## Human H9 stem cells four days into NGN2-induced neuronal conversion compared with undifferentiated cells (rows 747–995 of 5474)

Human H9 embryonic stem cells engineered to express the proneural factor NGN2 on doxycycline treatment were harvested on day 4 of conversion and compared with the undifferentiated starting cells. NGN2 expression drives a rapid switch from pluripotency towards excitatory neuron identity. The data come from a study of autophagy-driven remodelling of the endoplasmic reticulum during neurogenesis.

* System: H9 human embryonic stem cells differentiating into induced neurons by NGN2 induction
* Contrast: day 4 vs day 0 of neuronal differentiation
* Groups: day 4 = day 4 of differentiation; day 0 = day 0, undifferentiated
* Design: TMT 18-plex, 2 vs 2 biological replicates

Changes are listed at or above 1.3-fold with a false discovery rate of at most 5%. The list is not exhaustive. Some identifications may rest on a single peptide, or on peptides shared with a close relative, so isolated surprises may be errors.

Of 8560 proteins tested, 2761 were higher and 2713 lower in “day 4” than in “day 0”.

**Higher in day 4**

| Gene | Protein name | Factor |
| --- | --- | --- |
| GSN | Gelsolin | 3.9× |
| COX6A1 | Cytochrome c oxidase subunit 6A1, mitochondrial | 3.9× |
| GSTM3 | Glutathione S-transferase Mu 3 | 3.9× |
| DLG4 | Disks large homolog 4 | 3.9× |
| CD248 | Endosialin | 3.9× |
| DLL1 | Delta-like protein 1 | 3.9× |
| TRIM36 | E3 ubiquitin-protein ligase TRIM36 | 3.8× |
| NIPSNAP3A | Protein NipSnap homolog 3A | 3.8× |
| MYO6 | Unconventional myosin-VI | 3.8× |
| RTN4RL1 | Reticulon-4 receptor-like 1 | 3.8× |
| ZFPM1 | Zinc finger protein ZFPM1 | 3.8× |
| FBXO4 | F-box only protein 4 | 3.8× |
| WLS | Protein wntless homolog | 3.8× |
| CAST | Calpastatin | 3.8× |
| IDH2 | Isocitrate dehydrogenase [NADP], mitochondrial | 3.8× |
| SDC2 | Syndecan-2 | 3.8× |
| CCT6B | T-complex protein 1 subunit zeta-2 | 3.8× |
| RBM20 | RNA-binding protein 20 | 3.8× |
| ATP9A | Probable phospholipid-transporting ATPase IIA | 3.8× |
| NFKB1 | Nuclear factor NF-kappa-B p105 subunit | 3.8× |
| PDGFRA | Platelet-derived growth factor receptor alpha | 3.8× |
| KCNQ2 | Potassium voltage-gated channel subfamily KQT member 2 | 3.8× |
| ATP8A1 | Phospholipid-transporting ATPase IA | 3.7× |
| THSD7A | Thrombospondin type-1 domain-containing protein 7A | 3.7× |
| ATP2A1 | Sarcoplasmic/endoplasmic reticulum calcium ATPase 1 | 3.7× |
| APPL2 | DCC-interacting protein 13-beta | 3.7× |
| ABHD14B | Putative protein-lysine deacylase ABHD14B | 3.7× |
| LRRC8C | Volume-regulated anion channel subunit LRRC8C | 3.7× |
| MXRA7 | Matrix-remodeling-associated protein 7 | 3.7× |
| PDPK1 | 3-phosphoinositide-dependent protein kinase 1 | 3.7× |
| ALDH6A1 | Methylmalonate-semialdehyde/malonate-semialdehyde dehydrogenase [acylating], mitochondrial | 3.7× |
| TTC7B | Tetratricopeptide repeat protein 7B | 3.7× |
| DPP10 | Inactive dipeptidyl peptidase 10 | 3.7× |
| MTUS2 | Microtubule-associated tumor suppressor candidate 2 | 3.7× |
| EFNA5 | Ephrin-A5 | 3.7× |
| EBF2 | Transcription factor COE2 | 3.7× |
| LAMA2 | Laminin subunit alpha-2 | 3.7× |
| SLC12A2 | Solute carrier family 12 member 2 | 3.7× |
| CBFA2T2 | Protein CBFA2T2 | 3.7× |
| LIX1L | LIX1-like protein | 3.7× |
| FER | Tyrosine-protein kinase Fer | 3.7× |
| FAM110A | Protein FAM110A | 3.7× |
| PPP1R1A | Protein phosphatase 1 regulatory subunit 1A | 3.6× |
| TRAK1 | Trafficking kinesin-binding protein 1 | 3.6× |
| FAS | Tumor necrosis factor receptor superfamily member 6 | 3.6× |
| PTMS | Parathymosin | 3.6× |
| BACC1 | BPTF-associated chromatin complex component 1 | 3.6× |
| CRYL1 | Lambda-crystallin homolog | 3.6× |
| OXR1 | Oxidation resistance protein 1 | 3.6× |
| MARCKS | Myristoylated alanine-rich C-kinase substrate | 3.6× |
| GSTM2 | Glutathione S-transferase Mu 2 | 3.6× |
| TECPR1 | Tectonin beta-propeller repeat-containing protein 1 | 3.6× |
| NNT | NAD(P) transhydrogenase, mitochondrial | 3.6× |
| ABHD14A-ACY1 | ABHD14A-ACY1 readthrough, N-acyl-L-amino-acid amidohydrolase | 3.6× |
| LARP7 | La-related protein 7 | 3.6× |
| FBLN2 | Fibulin-2 | 3.6× |
| ACAP3 | Arf-GAP with coiled-coil, ANK repeat and PH domain-containing protein 3 | 3.6× |
| PCLO | Protein piccolo | 3.6× |
| CCDC167 | Coiled-coil domain-containing protein 167 | 3.6× |
| HSPA2 | Heat shock-related 70 kDa protein 2 | 3.6× |
| FARP2 | FERM, ARHGEF and pleckstrin domain-containing protein 2 | 3.6× |
| SLITRK5 | SLIT and NTRK-like protein 5 | 3.5× |
| AKT3 | RAC-gamma serine/threonine-protein kinase | 3.5× |
| DNAJB4 | DnaJ homolog subfamily B member 4 | 3.5× |
| MCRIP1 | Mapk-regulated corepressor-interacting protein 1 | 3.5× |
| ITPRID2 | Protein ITPRID2 | 3.5× |
| ADCY9 | Adenylate cyclase type 9 | 3.5× |
| MRTFB | Myocardin-related transcription factor B | 3.5× |
| TBC1D2B | TBC1 domain family member 2B | 3.5× |
| SSBP4 | Single-stranded DNA-binding protein 4 | 3.5× |
| HCFC2 | Host cell factor 2 | 3.5× |
| MAPK8IP3 | C-Jun-amino-terminal kinase-interacting protein 3 | 3.4× |
| ARPIN | Arpin | 3.4× |
| P2RX4 | P2X purinoceptor 4 | 3.4× |
| EYA2 | Protein phosphatase EYA2 | 3.4× |
| ARHGEF11 | Rho guanine nucleotide exchange factor 11 | 3.4× |
| FHIT | Bis(5'-adenosyl)-triphosphatase | 3.4× |
| S100A13 | Protein S100-A13 | 3.4× |
| DCX | Neuronal migration protein doublecortin | 3.4× |
| ZHX3 | Zinc fingers and homeoboxes protein 3 | 3.4× |
| CACNA2D1 | Voltage-dependent calcium channel subunit alpha-2/delta-1 | 3.4× |
| LGALS1 | Galectin-1 | 3.4× |
| OSBPL7 | Oxysterol-binding protein-related protein 7 | 3.4× |
| SH3BGRL3 | SH3 domain-binding glutamic acid-rich-like protein 3 | 3.4× |
| WDR72 | WD repeat-containing protein 72 | 3.4× |
| FAM171A2 | Protein FAM171A2 | 3.4× |
| SDHAF2 | Succinate dehydrogenase assembly factor 2, mitochondrial | 3.4× |
| PXDC1 | PX domain-containing protein 1 | 3.4× |
| MBOAT2 | Membrane-bound glycerophospholipid O-acyltransferase 2 | 3.4× |
| DENND1B | DENN domain-containing protein 1B | 3.4× |
| PLGRKT | Plasminogen receptor (KT) | 3.4× |
| USP30 | Ubiquitin carboxyl-terminal hydrolase 30 | 3.4× |
| TUBA4A | Tubulin alpha-4A chain | 3.4× |
| INHBE | Inhibin beta E chain | 3.4× |
| PRTFDC1 | Phosphoribosyltransferase domain-containing protein 1 | 3.4× |
| TIAM2 | Rho guanine nucleotide exchange factor TIAM2 | 3.4× |
| PGAP1 | GPI inositol-deacylase | 3.4× |
| ULBP3 | UL16-binding protein 3 | 3.4× |
| CBX8 | Chromobox protein homolog 8 | 3.4× |
| CLN5 | Bis(monoacylglycero)phosphate synthase CLN5 | 3.4× |
| ENTPD4 | Ectonucleoside triphosphate diphosphohydrolase 4 | 3.4× |
| PLD3 | 5'-3' exonuclease PLD3 | 3.4× |
| RCN1 | Reticulocalbin-1 | 3.4× |
| NECAB2 | N-terminal EF-hand calcium-binding protein 2 | 3.4× |
| PTP4A1 | Protein tyrosine phosphatase type IVA 1 | 3.3× |
| POMT2 | Protein O-mannosyl-transferase 2 | 3.3× |
| NOL4L | Isoform of Q96MY1, Nucleolar protein 4-like | 3.3× |
| ALDH1L2 | Mitochondrial 10-formyltetrahydrofolate dehydrogenase | 3.3× |
| SLC25A52 | Mitochondrial nicotinamide adenine dinucleotide transporter SLC25A52 | 3.3× |
| HDAC6 | Protein deacetylase HDAC6 | 3.3× |
| AGA | N(4)-(beta-N-acetylglucosaminyl)-L-asparaginase | 3.3× |
| UBE3B | Ubiquitin-protein ligase E3B | 3.3× |
| ABCA3 | Phospholipid-transporting ATPase ABCA3 | 3.3× |
| TCEAL1 | Transcription elongation factor A protein-like 1 | 3.3× |
| CPQ | Carboxypeptidase Q | 3.3× |
| ZSCAN20 | Zinc finger and SCAN domain-containing protein 20 | 3.3× |
| TET2 | Methylcytosine dioxygenase TET2 | 3.3× |
| RFX2 | DNA-binding protein RFX2 | 3.3× |
| SNX18 | Sorting nexin-18 | 3.3× |
| AIDA | Axin interactor, dorsalization-associated protein | 3.3× |
| PLCB1 | 1-phosphatidylinositol 4,5-bisphosphate phosphodiesterase beta-1 | 3.3× |
| NAAA | N-acylethanolamine-hydrolyzing acid amidase | 3.3× |
| BACE1 | Beta-secretase 1 | 3.3× |
| MSANTD4 | Myb/SANT-like DNA-binding domain-containing protein 4 | 3.3× |
| ARHGAP42 | Rho GTPase-activating protein 42 | 3.3× |

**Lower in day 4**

| Gene | Name | Factor |
| --- | --- | --- |
| NUDT5 | ADP-sugar pyrophosphatase | 3.5× |
| TJP2 | Tight junction protein 2 | 3.5× |
| NOTCH3 | Neurogenic locus notch homolog protein 3 | 3.5× |
| RAB34 | Ras-related protein Rab-34 | 3.5× |
| NBEAL2 | Neurobeachin-like protein 2 | 3.5× |
| HPDL | 4-hydroxyphenylpyruvate dioxygenase-like protein | 3.5× |
| TUBB2B | Tubulin beta-2B chain | 3.5× |
| GSDMD | Gasdermin-D | 3.5× |
| PRR11 | Proline-rich protein 11 | 3.5× |
| RIF1 | Telomere-associated protein RIF1 | 3.5× |
| PKP2 | Plakophilin-2 | 3.5× |
| CEBPZ | CCAAT/enhancer-binding protein zeta | 3.5× |
| POLRMT | DNA-directed RNA polymerase, mitochondrial | 3.5× |
| TOP2B | DNA topoisomerase 2-beta | 3.5× |
| LITAF | Lipopolysaccharide-induced tumor necrosis factor-alpha factor | 3.5× |
| VCAN | Versican core protein | 3.5× |
| UTP15 | U3 small nucleolar RNA-associated protein 15 homolog | 3.5× |
| ZNF496 | Zinc finger protein 496 | 3.5× |
| TPX2 | Targeting protein for Xklp2 | 3.5× |
| ZNF670 | Zinc finger protein 670 | 3.5× |
| TRIM25 | E3 ubiquitin/ISG15 ligase TRIM25 | 3.4× |
| MORF4L1 | Mortality factor 4-like protein 1 | 3.4× |
| CA14 | Carbonic anhydrase 14 | 3.4× |
| C1GALT1 | Glycoprotein-N-acetylgalactosamine 3-beta-galactosyltransferase 1 | 3.4× |
| REM2 | GTP-binding protein REM 2 | 3.4× |
| IRAK3 | Interleukin-1 receptor-associated kinase 3 | 3.4× |
| RIOK1 | Serine/threonine-protein kinase RIO1 | 3.4× |
| G2E3 | G2/M phase-specific E3 ubiquitin-protein ligase | 3.4× |
| KDM2B | Lysine-specific demethylase 2B | 3.4× |
| SH3D19 | SH3 domain-containing protein 19 | 3.4× |
| RPS19BP1 | Active regulator of SIRT1 | 3.4× |
| ZC3HAV1 | Zinc finger CCCH-type antiviral protein 1 | 3.4× |
| OSBPL10 | Oxysterol-binding protein-related protein 10 | 3.4× |
| PKMYT1 | Membrane-associated tyrosine- and threonine-specific cdc2-inhibitory kinase | 3.4× |
| MKI67 | Proliferation marker protein Ki-67 | 3.4× |
| AP1G2 | AP-1 complex subunit gamma-like 2 | 3.4× |
| CBR1 | Carbonyl reductase [NADPH] 1 | 3.4× |
| HLA-A | HLA class I histocompatibility antigen, A alpha chain | 3.4× |
| ZNF121 | Zinc finger protein 121 | 3.4× |
| RECQL5 | ATP-dependent DNA helicase Q5 | 3.4× |
| GPC3 | Glypican-3 | 3.4× |
| PALM3 | Paralemmin-3 | 3.3× |
| TRIP6 | Thyroid receptor-interacting protein 6 | 3.3× |
| SRPK1 | SRSF protein kinase 1 | 3.3× |
| COL12A1 | Collagen alpha-1(XII) chain | 3.3× |
| NIBAN2 | Protein Niban 2 | 3.3× |
| SPOUT1 | 28S rRNA (uridine-N(3))-methyltransferase | 3.3× |
| BID | BH3-interacting domain death agonist | 3.3× |
| GRB10 | Growth factor receptor-bound protein 10 | 3.3× |
| UGP2 | UTP--glucose-1-phosphate uridylyltransferase | 3.3× |
| RAB3B | Ras-related protein Rab-3B | 3.3× |
| COL6A2 | Collagen alpha-2(VI) chain | 3.3× |
| POLR1G | DNA-directed RNA polymerase I subunit RPA34 | 3.3× |
| ZFAND5 | AN1-type zinc finger protein 5 | 3.3× |
| PXN | Paxillin | 3.2× |
| MOSPD1 | Motile sperm domain-containing protein 1 | 3.2× |
| PINX1 | PIN2/TERF1-interacting telomerase inhibitor 1 | 3.2× |
| MAGEE1 | Melanoma-associated antigen E1 | 3.2× |
| MEGF10 | Multiple epidermal growth factor-like domains protein 10 | 3.2× |
| WDR75 | WD repeat-containing protein 75 | 3.2× |
| CENPE | Centromere-associated protein E | 3.2× |
| MTFR2 | Mitochondrial fission regulator 2 | 3.2× |
| WDR43 | WD repeat-containing protein 43 | 3.2× |
| PACSIN1 | Protein kinase C and casein kinase substrate in neurons protein 1 | 3.2× |
| ITPK1 | Inositol-tetrakisphosphate 1-kinase | 3.2× |
| CTDSPL | CTD small phosphatase-like protein | 3.2× |
| PAK1IP1 | p21-activated protein kinase-interacting protein 1 | 3.2× |
| LMO7 | LIM domain only protein 7 | 3.2× |
| POLQ | DNA polymerase theta | 3.2× |
| NOL6 | Nucleolar protein 6 | 3.2× |
| PRPF38B | Pre-mRNA-splicing factor 38B | 3.2× |
| PNISR | Arginine/serine-rich protein PNISR | 3.2× |
| RRP7A | Ribosomal RNA-processing protein 7 homolog A | 3.2× |
| GPT2 | Alanine aminotransferase 2 | 3.2× |
| ATP1A2 | Sodium/potassium-transporting ATPase subunit alpha-2 | 3.2× |
| CENPH | Centromere protein H | 3.2× |
| SOX2 | Transcription factor SOX-2 | 3.2× |
| MYBBP1A | Myb-binding protein 1A | 3.2× |
| WWC2 | Protein WWC2 | 3.2× |
| ENY2 | Transcription and mRNA export factor ENY2 | 3.1× |
| BRMS1 | Breast cancer metastasis-suppressor 1 | 3.1× |
| DLGAP5 | Disks large-associated protein 5 | 3.1× |
| LDB2 | LIM domain-binding protein 2 | 3.1× |
| EIF5B | Eukaryotic translation initiation factor 5B | 3.1× |
| SEPTIN10 | Septin-10 | 3.1× |
| SLFN13 | Schlafen family member 13 | 3.1× |
| NOA1 | Nitric oxide-associated protein 1 | 3.1× |
| DNTTIP2 | Deoxynucleotidyltransferase terminal-interacting protein 2 | 3.1× |
| FERMT1 | Fermitin family homolog 1 | 3.1× |
| UBE2S | Ubiquitin-conjugating enzyme E2 S | 3.1× |
| DDX18 | ATP-dependent RNA helicase DDX18 | 3.1× |
| NPAT | Protein NPAT | 3.1× |
| KIF22 | Kinesin-like protein KIF22 | 3.1× |
| CDCA2 | Cell division cycle-associated protein 2 | 3.1× |
| CHAF1A | Chromatin assembly factor 1 subunit A | 3.1× |
| CEP70 | Centrosomal protein of 70 kDa | 3.1× |
| SQSTM1 | Sequestosome-1 | 3.1× |
| TXLNG | Gamma-taxilin | 3.1× |
| USP36 | Ubiquitin carboxyl-terminal hydrolase 36 | 3.1× |
| DDR1 | Epithelial discoidin domain-containing receptor 1 | 3.1× |
| HK2 | Hexokinase-2 | 3.1× |
| PLEKHA7 | Isoform of Q6IQ23, Pleckstrin homology domain-containing family A member 7 | 3.1× |
| S100A4 | Protein S100-A4 | 3.1× |
| ARMCX1 | Armadillo repeat-containing X-linked protein 1 | 3.1× |
| KIF18A | Kinesin-like protein KIF18A | 3× |
| SERPINE2 | Glia-derived nexin | 3× |
| EIF5 | Eukaryotic translation initiation factor 5 | 3× |
| DEGS1 | Sphingolipid delta(4)-desaturase DES1 | 3× |
| UTP20 | Small subunit processome component 20 homolog | 3× |
| NAF1 | H/ACA ribonucleoprotein complex non-core subunit NAF1 | 3× |
| TLE1 | Transducin-like enhancer protein 1 | 3× |
| SPATS2L | SPATS2-like protein | 3× |
| RSL24D1 | Probable ribosome biogenesis protein RLP24 | 3× |
| ENDOG | Endonuclease G, mitochondrial | 3× |
| RIMS2 | Regulating synaptic membrane exocytosis protein 2 | 3× |
| ZNF114 | Zinc finger protein 114 | 3× |
| TSR3 | 18S rRNA aminocarboxypropyltransferase | 3× |
| BOP1 | Ribosome biogenesis protein BOP1 | 3× |
| TROAP | Tastin | 3× |
| LHFPL2 | LHFPL tetraspan subfamily member 2 protein | 3× |
| KAT7 | Histone acetyltransferase KAT7 | 3× |
| JMJD1C | Probable JmjC domain-containing histone demethylation protein 2C | 3× |
| KLHL7 | Kelch-like protein 7 | 3× |
| VCL | Vinculin | 3× |